# mrps27 (Small ribosomal subunit protein mS27) in Danio rerio [Q6AXL6]

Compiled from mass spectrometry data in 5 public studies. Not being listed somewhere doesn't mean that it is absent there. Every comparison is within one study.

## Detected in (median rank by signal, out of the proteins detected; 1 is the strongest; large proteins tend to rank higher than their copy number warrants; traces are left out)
• larval trunk	#1100 of 5700 (1 study)
• PAC2 cells	#2200 of 6400 (1 study)
• ventricle	#2600 of 5000 (1 study)
• atrium	#2800 of 5300 (1 study)
• liver	#3200 of 5200 (1 study)
• larva	#3600 of 6000 (1 study)

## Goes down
• zebrafish PAC2 embryonic cell line cultured cells; day 18 (early stationary phase) vs day 7 (mid-exponential phase): 1.8-fold (n=3)